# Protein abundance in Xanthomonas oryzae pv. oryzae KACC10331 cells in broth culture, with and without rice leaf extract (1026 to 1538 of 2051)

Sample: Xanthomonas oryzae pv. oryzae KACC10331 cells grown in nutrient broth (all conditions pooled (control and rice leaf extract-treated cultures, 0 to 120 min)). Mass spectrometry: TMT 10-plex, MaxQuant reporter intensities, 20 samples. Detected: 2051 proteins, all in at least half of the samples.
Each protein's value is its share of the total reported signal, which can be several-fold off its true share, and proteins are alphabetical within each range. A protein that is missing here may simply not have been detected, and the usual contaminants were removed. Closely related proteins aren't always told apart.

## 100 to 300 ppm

| gene name | protein |
| --- | --- |
| AbiF | Abortive infection bacteriophage resistance protein |
| ampE | Transmembrane protein |
| argF | Ornithine carbamoyltransferase |
| bfr | Bacterioferritin |
| btuE | Glutathione peroxidase |
| CelA | Glucanase |
| ChlD | VWFA domain-containing protein |
| cpoB | Cell division coordinator CpoB |
| csrA | Translational regulator CsrA |
| CumB | CMP/dCMP-type deaminase domain-containing protein |
| CycB | Cytochrome c domain-containing protein |
| cysB | CBS domain-containing protein |
| dapE | Succinyl-diaminopimelate desuccinylase |
| dld | FAD-binding PCMH-type domain-containing protein |
| dpm1 | Glyco_trans_2-like domain-containing protein |
| flgA | Flagella basal body P-ring formation protein FlgA |
| gcdH | Glutaryl-CoA dehydrogenase |
| holA | DNA_pol3_delta domain-containing protein |
| miaB | tRNA-2-methylthio-N(6)-dimethylallyladenosine synthase |
| MmsB | 3-hydroxyisobutyrate dehydrogenase and related beta-hydroxyacid dehydrogenases |
| mocA | Aldo_ket_red domain-containing protein |
| mraY | Phospho-N-acetylmuramoyl-pentapeptide-transferase |
| mrdA | Peptidoglycan D,D-transpeptidase MrdA |
| msbA | ABC transporter ATP-binding protein |
| murG | UDP-N-acetylglucosamine--N-acetylmuramyl-(pentapeptide) pyrophosphoryl-undecaprenol N-acetylglucosamine transferase |
| ntrC | Two-component system regulatory protein |
| nuoN | NADH-quinone oxidoreductase subunit N |
| opgD | Glucans biosynthesis protein D |
| pepP | AMP_N domain-containing protein |
| poxF | FAD-binding FR-type domain-containing protein |
| PpiB | PPIase cyclophilin-type domain-containing protein |
| ppk | Polyphosphate kinase |
| PulD | Secretin_N domain-containing protein |
| purU | Formyltetrahydrofolate deformylase |
| queF | NADPH-dependent 7-cyano-7-deazaguanine reductase |
| rimK | Probable alpha-L-glutamate ligase |
| rmlB | dTDP-glucose 4,6-dehydratase |
| rpoN | RNA polymerase sigma-54 factor |
| rspA | MR_MLE domain-containing protein |
| sulA | Cell division inhibitor |
| tcsR | Two-component system regulatory protein |
| tesB | Acyl-CoA thiolesterase II |
| thiC | Phosphomethylpyrimidine synthase |
| XOO0306 | STAS domain-containing protein |
| XOO0491 | Oxidoreductase |
| XOO0836 | Predicted permeases |
| XOO0896 | 2-methylaconitate cis-trans isomerase PrpF |
| XOO1251 | Predicted integral membrane protein |
| XOO1763 | Sialidase domain-containing protein |
| XOO1907 | DUF2156 domain-containing protein |
| XOO1916 | Amino_oxidase domain-containing protein |
| XOO2157 | CN hydrolase domain-containing protein |
| XOO2346 | DUF3298 domain-containing protein |
| XOO2798 | Two-component system regulatory protein |
| XOO3062 | Toxin VasX N-terminal region domain-containing protein |
| XOO3246 | Phosphodiesterase |
| XOO3316 | dTTP/UTP pyrophosphatase |
| XOO3508 | T6SS Phospholipase effector Tle1-like catalytic domain-containing protein |
| XOO3743 | Corrinoid adenosyltransferase |
| XOO4131 | Thioredoxin domain-containing protein |
| XOO4241 | DUF2782 domain-containing protein |
| XOO4538 | Amidohydro-rel domain-containing protein |
| XOO4899 | DUF3106 domain-containing protein |
| xorIIM | Type II methyltransferase M.XorII |
| yadF | Carbonic anhydrase |
| yfcB | 50S ribosomal protein L3 glutamine methyltransferase |

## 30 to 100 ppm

| gene | name |
| --- | --- |
| acrD | Acriflavin resistance protein |
| AcrR | HTH tetR-type domain-containing protein |
| AcuC | Hist_deacetyl domain-containing protein |
| Aes | Esterase/lipase |
| algZ | His_kinase domain-containing protein |
| alr | Alanine racemase |
| AmyA | Aamy domain-containing protein |
| ankB | ANK_REP_REGION domain-containing protein |
| anmK | Anhydro-N-acetylmuramic acid kinase |
| apt | Adenine phosphoribosyltransferase |
| argC | Semialdhyde_dh domain-containing protein |
| argH | Argininosuccinate lyase |
| ArnT | PMT_2 domain-containing protein |
| aroE | Shikimate dehydrogenase (NADP(+)) |
| aroK | Shikimate kinase |
| avrBs2 | GP-PDE domain-containing protein |
| azoR | FMN-dependent NADH:quinone oxidoreductase |
| baeR | Two-component system regulatory protein |
| bfrC | Iron receptor |
| bga | Beta-galactosidase |
| bioC | Malonyl-[acyl-carrier protein] O-methyltransferase |
| bioD | ATP-dependent dethiobiotin synthetase BioD |
| bioF | 8-amino-7-oxononanoate synthase |
| BisC | Anaerobic dehydrogenases, typically selenocysteine-containing |
| brf | Bacterioferritin |
| carA | Carbamoyl-phosphate synthase small chain |
| cas2 | CRISPR-associated endoribonuclease Cas2 |
| cca | Multifunctional CCA protein |
| ccmE2 | Cytochrome c-type biogenesis protein CcmE 2 |
| CDA1 | Polysaccharide deacetylase |
| cebR | HTH lacI-type domain-containing protein |
| cheB2 | Protein-glutamate methylesterase/protein-glutamine glutaminase 2 |
| cheV | Chemotaxis protein |
| CinA | CinA domain-containing protein |
| CitB | Response regulator containing a CheY-like receiver domain and an HTH DNA-binding domain |
| clpS | ATP-dependent Clp protease adapter protein ClpS |
| cmk | Cytidylate kinase |
| coaE | Dephospho-CoA kinase |
| cobT | Nicotinate-nucleotide--dimethylbenzimidazole phosphoribosyltransferase |
| coq7 | 3-demethoxyubiquinol 3-hydroxylase |
| cox11 | Cytochrome C oxidase assembly protein ctaG |
| crt | 3-hydroxybutyryl-CoA dehydratase |
| cstA | Carbon starvation protein A |
| CtaA | Heme A synthase |
| cycH | TPR_REGION domain-containing protein |
| cycK | C-type cytochrome biogenesis membrane protein |
| cycL | Cytochrome c-type biogenesis protein |
| cyoE | Protoheme IX farnesyltransferase |
| cysK | Cysteine synthase |
| dapF | Diaminopimelate epimerase |
| ddlB | D-alanine--D-alanine ligase |
| DedA | Phosphatase PAP2 family protein |
| def | Peptide deformylase |
| DesA | FA_desaturase domain-containing protein |
| dgt | Deoxyguanosinetriphosphate triphosphohydrolase |
| dinG | ATP-dependent DNA helicase DinG |
| DltE | Short-chain dehydrogenases of various substrate specificities |
| dnaA | Chromosomal replication initiator protein DnaA |
| dnaQ | DNA polymerase III subunit epsilon |
| dr161 | Nodulin 21-related protein |
| dsbD | C-type cytochrome biogenesis protein (Copper tolerance) |
| dsbE | Thioredoxin domain-containing protein |
| dtd | D-aminoacyl-tRNA deacylase |
| dut | Deoxyuridine 5'-triphosphate nucleotidohydrolase |
| dxr | 1-deoxy-D-xylulose 5-phosphate reductoisomerase |
| ElsH | Endo/exonuclease/phosphatase domain-containing protein |
| engXCA | Endoglucanase |
| ErfK | L,D-TPase catalytic domain-containing protein |
| etfA | ETF domain-containing protein |
| exbD | Biopolymer transport protein |
| exo | 53EXOc domain-containing protein |
| fabB | PKS_KS domain-containing protein |
| fasD | PapC_C domain-containing protein |
| feoB | FeoB-type G domain-containing protein |
| fimT | GspH domain-containing protein |
| fleN | CbiA domain-containing protein |
| flgE | Flagellar hook protein FlgE |
| flgF | Flagellar basal-body rod protein FlgF |
| flgG | Flagellar basal-body rod protein FlgG |
| flgI | Flagellar P-ring protein |
| flgK | Flagellar protein |
| flgM | FlgM domain-containing protein |
| flhA | Flagellar biosynthesis protein FlhA |
| fliO | Flagellar protein |
| fliS | Flagellar secretion chaperone FliS |
| folD | Bifunctional protein FolD |
| FRQ1 | Ca2+-binding protein (EF-Hand superfamily) |
| fruA | PTS system, fructose-specific IIBC component |
| ftsB | Cell division protein FtsB |
| fucP | MFS domain-containing protein |
| Fur | Fe2+/Zn2+ uptake regulation proteins |
| gacA | Transcriptional regulator luxR/uhpA family |
| gcvR | ACT domain-containing protein |
| GDB1 | F5/8 type C domain-containing protein |
| ggt | Gamma-glutamyltranspeptidase |
| glgB2 | 1,4-alpha-glucan branching enzyme GlgB 2 |
| GloB | Lactamase_B domain-containing protein |
| glpQ | GP-PDE domain-containing protein |
| gltT | Glutamate symport protein |
| Gph | Predicted phosphatases |
| Gsp | GSP_synth domain-containing protein |
| gspE | T2SP_E domain-containing protein |
| gst | Glutathione S-transferase |
| gumD | Bac_transf domain-containing protein |
| hadH2 | 3-hydroxyacyl-CoA dehydrogenase type II |
| hbdH1 | D-beta-hydroxybutyrate dehydrogenase |
| HcaE | Rieske domain-containing protein |
| hemB | Delta-aminolevulinic acid dehydratase |
| hemD | Uroporphyrinogen-III synthase |
| HemP | Hemin uptake protein |
| hemY | HemY_N domain-containing protein |
| hflD | High frequency lysogenization protein HflD homolog |
| hfq | RNA-binding protein Hfq |
| hipA | HipA protein |
| hisA | 1-(5-phosphoribosyl)-5-[(5-phosphoribosylamino)methylideneamino] imidazole-4-carboxamide isomerase |
| hisC | Histidinol-phosphate aminotransferase |
| hisD | Histidinol dehydrogenase |
| hisI | Histidine biosynthesis bifunctional protein HisIE |
| Hmp | Flavodoxin reductases (Ferredoxin-NADPH reductases) family 1 |
| hpt | Pribosyltran domain-containing protein |
| hrpB | ATP-dependent RNA helicase |
| hrpD6 | HrpD6 |
| hrpF | HrpF protein |
| hrpXct | HTH araC/xylS-type domain-containing protein |
| hslV | ATP-dependent protease subunit HslV |
| htrB | Lipid A biosynthesis lauroyl acyltransferase |
| icfG | IcfG protein |
| idnK | Gluconokinase |
| ihfA | Integration host factor subunit alpha |
| ihfB | Integration host factor subunit beta |
| ilvA | PALP domain-containing protein |
| ispD | 2-C-methyl-D-erythritol 4-phosphate cytidylyltransferase |
| ispF | 2-C-methyl-D-erythritol 2,4-cyclodiphosphate synthase |
| iucA | Iron transporter |
| kdpD | Histidine kinase domain-containing protein |
| kdsB | 3-deoxy-manno-octulosonate cytidylyltransferase |
| kmo | Kynurenine 3-monooxygenase |
| kpsF | Polysialic acid capsule expression protein |
| kup | Probable potassium transport system protein Kup |
| kynA | Tryptophan 2,3-dioxygenase |
| kynU | Kynureninase |
| LdhA | Lactate dehydrogenase and related dehydrogenases |
| LemA | LemA family protein |
| leuD | 3-isopropylmalate dehydratase small subunit |
| lexA1 | LexA repressor 1 |
| lexA2 | LexA repressor 2 |
| lgtB | Glycosyltransferase |
| lig2 | DNA_LIGASE_A3 domain-containing protein |
| lolD | Lipoprotein-releasing system ATP-binding protein LolD |
| LolE | ABC-type transport system, involved in lipoprotein release, permease component |
| lptC | Lipopolysaccharide export system protein LptC |
| lpxB | Lipid-A-disaccharide synthase |
| lysS | Elongation factor P--(R)-beta-lysine ligase |
| malQ | 4-alpha-glucanotransferase |
| menG | 4-hydroxy-4-methyl-2-oxoglutarate aldolase |
| mesJ | tRNA(Ile)-lysidine synthase |
| metB | Cystathionine gamma-lyase-like protein |
| metF | Methylenetetrahydrofolate reductase |
| metH | Hcy-binding domain-containing protein |
| metN | Methionine import ATP-binding protein MetN |
| MltB | Membrane-bound lytic murein transglycosylase B |
| mnmA | tRNA-specific 2-thiouridylase MnmA |
| mnmG | tRNA uridine 5-carboxymethylaminomethyl modification enzyme MnmG |
| moaB | Molybdenum cofactor biosynthesis protein B |
| moaD | Molybdopterin-converting factor chain 1 |
| modC | ABC-type molybdate transporter |
| moeB | Rhodanese domain-containing protein |
| mphE | HpcH_HpaI domain-containing protein |
| mreC | Rod shape-determining protein |
| Mrp | Iron-sulfur cluster carrier protein |
| mscL | Large-conductance mechanosensitive channel |
| msrB | Peptide methionine sulfoxide reductase MsrB |
| msrQ | Protein-methionine-sulfoxide reductase heme-binding subunit MsrQ |
| mttC | Type V secretory pathway protein |
| murF | UDP-N-acetylmuramoyl-tripeptide--D-alanyl-D-alanine ligase |
| MutT | Nudix hydrolase domain-containing protein |
| nadC | Nicotinate-nucleotide pyrophosphorylase |
| natA | ABC transporter domain-containing protein |
| ndvB | NdvB protein |
| nfuA | Fe/S biogenesis protein NfuA |
| NirD | Rieske domain-containing protein |
| NlpB | Uncharacterized protein |
| nodB | NodB homology domain-containing protein |
| nodI | ABC transporter domain-containing protein |
| ntrB | Histidine kinase domain-containing protein |
| nusB | Transcription antitermination protein NusB |
| PaaD | FeS_assembly_P domain-containing protein |
| PaaY | Carbonic anhydrases/acetyltransferases, isoleucine patch superfamily |
| pcaC | CMD domain-containing protein |
| pdxA | 4-hydroxythreonine-4-phosphate dehydrogenase |
| pdxH | Pyridoxine/pyridoxamine 5'-phosphate oxidase |
| PemB | Pectinesterase |
| PepB | CYTOSOL_AP domain-containing protein |
| pepQ | Proline dipeptidase |
| PetE | Plastocyanin |
| pglA | Polygalacturonase |
| phaE | PHA synthase subunit |
| phbB | Acetoacetyl-CoA reductase |
| phoA | Alkaline phosphatase |
| PhoH | PhoH domain-containing protein |
| Phy | 3-phytase (Myo-inositol-hexaphosphate 3-phosphohydrolase) |
| pilH | Response regulatory domain-containing protein |
| pilP | Fimbrial assembly protein |
| pilR | Two-component system regulatory protein |
| pilS | Histidine kinase domain-containing protein |
| PldA | Phospholipase A1 |
| poxB | Pyruvate dehydrogenase |
| prmA | Ribosomal protein L11 methyltransferase |
| proB | Glutamate 5-kinase |
| proC | Pyrroline-5-carboxylate reductase |
| prs | Ribose-phosphate pyrophosphokinase |
| PspC | PspC domain-containing protein |
| pstA | Phosphate transport system permease protein PstA |
| pstB | Phosphate import ATP-binding protein PstB |
| purE | N5-carboxyaminoimidazole ribonucleotide mutase |
| purK | N5-carboxyaminoimidazole ribonucleotide synthase |
| purM | Phosphoribosylformylglycinamidine cyclo-ligase |
| PurR | HTH lacI-type domain-containing protein |
| pyrF | Orotidine 5'-phosphate decarboxylase |
| queH | Epoxyqueuosine reductase QueH |
| recB | RecBCD enzyme subunit RecB |
| recJ | Single-stranded-DNA-specific exonuclease |
| recQ | DNA helicase |
| recX | Regulatory protein RecX |
| regR | Response regulatory domain-containing protein |
| RfaL | Lipid A core-O-antigen ligase and related enzymes |
| RgpF | Lipopolysaccharide biosynthesis protein |
| ribF | Flavokinase domain-containing protein |
| rimJ | N-acetyltransferase domain-containing protein |
| rlmE | Ribosomal RNA large subunit methyltransferase E |
| rlmM | Ribosomal RNA large subunit methyltransferase M |
| rmrB | MFS domain-containing protein |
| rnhA | Ribonuclease H |
| rpmA | Large ribosomal subunit protein bL27 |
| rpoZ | DNA-directed RNA polymerase subunit omega |
| rrpX | Transcriptional regulator |
| rsgA | Small ribosomal subunit biogenesis GTPase RsgA |
| ruvC | Crossover junction endodeoxyribonuclease RuvC |
| sac1 | Sulfur deprivation response regulator |
| sbp | ABC transporter sulfate binding protein |
| sdeB | Amidohydro-rel domain-containing protein |
| secB | Protein-export protein SecB |
| secY | Protein translocase subunit SecY |
| SerB | Phosphoserine phosphatase |
| soxA | Sarcosine oxidase alpha subunit |
| SoxR | HTH merR-type domain-containing protein |
| speD | S-adenosylmethionine decarboxylase proenzyme |
| Spr | Cell wall-associated hydrolases (Invasion-associated proteins) |
| SPS1 | Protein kinase domain-containing protein |
| sspB | Stringent starvation protein B |
| strW | Transport protein |
| suc1 | Sugar transporter |
| surE | 5'-nucleotidase SurE |
| Tam | Trans-aconitate methyltransferase |
| TesA | Lysophospholipase L1 and related esterases |
| thrB | Homoserine kinase |
| thrC | Threonine synthase |
| tmk | Thymidylate kinase |
| tnpX1 | Mutator family transposase |
| tpiA | Triosephosphate isomerase |
| trmB | tRNA (guanine-N(7)-)-methyltransferase |
| trmD | tRNA (guanine-N(1)-)-methyltransferase |
| trmL | tRNA (cytidine(34)-2-O)-methyltransferase |
| TroR | HTH dtxR-type domain-containing protein |
| trpD | Anthranilate phosphoribosyltransferase |
| truB | tRNA pseudouridine synthase B |
| tsaC | Threonylcarbamoyl-AMP synthase |
| tyrA | Chorismate mutase prephenate dehydrogenase |
| uptD | DUF4398 domain-containing protein |
| URH1 | IU_nuc_hydro domain-containing protein |
| uvrC | UvrABC system protein C |
| vanK | MFS domain-containing protein |
| VanY | VanY domain-containing protein |
| vieA | Response regulator |
| visC | FAD_binding_3 domain-containing protein |
| wbnF | Epimerase domain-containing protein |
| XOO0006 | Peptidase_M48 domain-containing protein |
| XOO0021 | Uncharacterized protein |
| XOO0034 | DUF938 domain-containing protein |
| XOO0043 | Nudix hydrolase domain-containing protein |
| XOO0118 | NAD(P)-bd_dom domain-containing protein |
| XOO0172 | 2H-phosphodiest domain-containing protein |
| XOO0176 | Lipoprotein |
| XOO0214 | Ubiquinone biosynthesis accessory factor UbiK |
| XOO0223 | DUF3274 domain-containing protein |
| XOO0286 | UPF0225 protein XOO0286 |
| XOO0347 | DUF2059 domain-containing protein |
| XOO0351 | SCP2 domain-containing protein |
| XOO0385 | Uncharacterized protein |
| XOO0400 | Lipoprotein |
| XOO0426 | DUF1501 domain-containing protein |
| XOO0462 | Ketoacyl_synth_N domain-containing protein |
| XOO0464 | YcgL domain-containing protein XOO0464 |
| XOO0535 | FUSC-like domain-containing protein |
| XOO0549 | DUF3426 domain-containing protein |
| XOO0580 | Predicted membrane protein/domain |
| XOO0627 | DUF2894 domain-containing protein |
| XOO0630 | DUF3348 domain-containing protein |
| XOO0642 | Signal transduction histidine kinase dimerisation/phosphoacceptor domain-containing protein |
| XOO0669 | Elp3 domain-containing protein |
| XOO0685 | Uncharacterized protein |
| XOO0696 | Uncharacterized protein |
| XOO0701 | Uncharacterized protein |
| XOO0704 | Predicted phosphatase/phosphohexomutase |
| XOO0747 | Uncharacterized protein |
| XOO0835 | Lipopolysaccharide export system permease protein LptF |
| XOO0920 | Uncharacterized protein |
| XOO0922 | zf-CHCC domain-containing protein |
| XOO1025 | Predicted membrane protein |
| XOO1040 | Methyltransferase type 11 domain-containing protein |
| XOO1048 | DUF3274 domain-containing protein |
| XOO1069 | TGc domain-containing protein |
| XOO1126 | DUF192 domain-containing protein |
| XOO1128 | EVE domain-containing protein |
| XOO1131 | TIGR02449 family protein |
| XOO1132 | UPF0149 protein XOO1132 |
| XOO1169 | DUF4381 domain-containing protein |
| XOO1192 | Lipoprotein |
| XOO1266 | Endoproteinase Arg-C |
| XOO1275 | Peptidase_S9 domain-containing protein |
| XOO1280 | Nucleotide-binding protein XOO1280 |
| XOO1288 | 3-deoxy-D-manno-octulosonate 8-phosphate phosphatase KdsC |
| XOO1407 | Proteins containing SET domain |
| XOO1437 | DLH domain-containing protein |
| XOO1544 | Predicted membrane protein |
| XOO1610 | EF-hand domain-containing protein |
| XOO1635 | Tetratricopeptide repeat domain protein |
| XOO1654 | CxxC_CXXC_SSSS domain-containing protein |
| XOO1738 | Glyco_trans_2-like domain-containing protein |
| XOO1740 | Secreted protein |
| XOO1775 | Lipoprotein |
| XOO1806 | Secreted protein |
| XOO1807 | 33 kDa chaperonin |
| XOO1826 | YceI domain-containing protein |
| XOO1828 | Histidine kinase/response regulator hybrid protein |
| XOO1841 | HTH cro/C1-type domain-containing protein |
| XOO1877 | Uncharacterized protein |
| XOO1882 | Autotransporter domain-containing protein |
| XOO1912 | S5A_REDUCTASE domain-containing protein |
| XOO1921 | Uncharacterized protein |
| XOO1925 | DUF2147 domain-containing protein |
| XOO1969 | Zinc metalloprotease |
| XOO2020 | LEA_2 domain-containing protein |
| XOO2041 | Cytokinin riboside 5-monophosphate phosphoribohydrolase |
| XOO2058 | Uncharacterized protein |
| XOO2060 | DUF4097 domain-containing protein |
| XOO2061 | Uncharacterized protein |
| XOO2162 | Segregation and condensation protein B |
| XOO2163 | Segregation and condensation protein A |
| XOO2176 | CN hydrolase domain-containing protein |
| XOO2200 | Predicted membrane protein |
| XOO2253 | Putative transposase |
| XOO2268 | Zot domain-containing protein |
| XOO2293 | Nhl repeat protein |
| XOO2331 | GGDEF domain-containing protein |
| XOO2344 | Predicted transmembrane transcriptional regulator (Anti-sigma factor) |
| XOO2375 | Autotransporter domain-containing protein |
| XOO2383 | Secreted protein |
| XOO2394 | Mrr_cat domain-containing protein |
| XOO2402 | Secreted protein |
| XOO2431 | DUF2461 domain-containing protein |
| XOO2443 | Predicted hydrolase of the alpha/beta superfamily |
| XOO2548 | N-acetyltransferase |
| XOO2616 | GGDEF family protein |
| XOO2677 | Secreted protein |
| XOO2689 | Pyrid_ox_like domain-containing protein |
| XOO2704 | Uncharacterized protein |
| XOO2772 | DUF4105 domain-containing protein |
| XOO2795 | Plasmid replication/partition related protein |
| XOO2796 | Predicted membrane protein |
| XOO2881 | ParB/Sulfiredoxin domain-containing protein |
| XOO2905 | Elongation factor P-like protein |
| XOO2957 | Smr domain-containing protein |
| XOO3067 | Putative pterin-4-alpha-carbinolamine dehydratase |
| XOO3125 | Peptidase S53 domain-containing protein |
| XOO3154 | Nucleotidyl transferase AbiEii/AbiGii toxin family protein |
| XOO3213 | DUF2272 domain-containing protein |
| XOO3313 | Predicted membrane protein |
| XOO3383 | Possible transposase |
| XOO3455 | Restriction endonuclease S subunits |
| XOO3468 | Predicted membrane protein |
| XOO3477 | Type VI secretion system baseplate subunit TssF |
| XOO3483 | Putative transmembrane protein |
| XOO3506 | ATPase involved in DNA repair |
| XOO3528 | HisKA_3 domain-containing protein |
| XOO3540 | Uncharacterized protein |
| XOO3550 | DUF3396 domain-containing protein |
| XOO3556 | Putative transposase |
| XOO3612 | DUF1266 domain-containing protein |
| XOO3615 | UPF0761 membrane protein XOO3615 |
| XOO3674 | Ferritin-like domain-containing protein |
| XOO3726 | EF-hand domain-containing protein |
| XOO3800 | Sulfotransfer_1 domain-containing protein |
| XOO3855 | Outer membrane protein beta-barrel domain-containing protein |
| XOO3872 | Thioredoxin domain-containing protein |
| XOO3914 | Poly-beta-1,6-N-acetyl-D-glucosamine biosynthesis protein PgaD |
| XOO3931 | Class I SAM-dependent methyltransferase |
| XOO3941 | Rick_17kDa_Anti domain-containing protein |
| XOO3988 | Response regulator |
| XOO3996 | DUF484 family protein |
| XOO4036 | Cellulase domain-containing protein |
| XOO4083 | Uncharacterized protein |
| XOO4092 | Uncharacterized protein |
| XOO4130 | Predicted Na+-dependent transporter |
| XOO4203 | Uncharacterized protein |
| XOO4292 | HTH OST-type domain-containing protein |
| XOO4307 | Putative periplasmic protein |
| XOO4315 | Fatty acyl CoA synthetase |
| XOO4328 | HTH hxlR-type domain-containing protein |
| XOO4393 | AB hydrolase-1 domain-containing protein |
| XOO4402 | Putative transposase |
| XOO4420 | Sialic acid-specific 9-O-acetylesterase |
| XOO4457 | DUF2884 family protein |
| XOO4464 | Lipoprotein |
| XOO4493 | Phospholipid-binding protein |
| XOO4508 | Methyltransf_33 domain-containing protein |
| XOO4528 | PKS_ER domain-containing protein |
| XOO4547 | Predicted membrane protein |
| XOO4569 | NAD_binding_9 domain-containing protein |
| XOO4597 | DUF3375 domain-containing protein |
| XOO4750 | WGR domain-containing protein |
| XOO4778 | PMT_2 domain-containing protein |
| XOO4791 | Uncharacterized protein |
| XOO4867 | Uncharacterized protein |
| XOO4915 | UPF0250 protein XOO4915 |
| XOO4926 | Uncharacterized protein |
| xpsE | Type II secretion system protein E |
| xpsF | General secretion pathway protein F |
| xpsH | GspH domain-containing protein |
| xpsJ | General secretion pathway protein J |
| xylE | MFS domain-containing protein |
| yahK | PKS_ER domain-containing protein |
| ybdL | Aminotran_1_2 domain-containing protein |
| ybeC | Amino acid transporter |
| ybeX | Polar amino acid transporter |
| ychF | Ribosome-binding ATPase YchF |
| yehZ | ABC transmembrane type-1 domain-containing protein |
| yhdG | Cationic amino acid transporter |
| yhiP | Di-tripeptide transporter |
| yidC | Membrane protein insertase YidC |
| yjcP | Outer membrane efflux protein |
| yjgF | Translation initiation inhibitor |
| yoaA | Helicase ATP-binding domain-containing protein |
| yrbD | MlaD domain-containing protein |
| YSH1 | mRNA 3-end processing factor |
| yveA | Amino acid permease |
| yxaH | DUF418 domain-containing protein |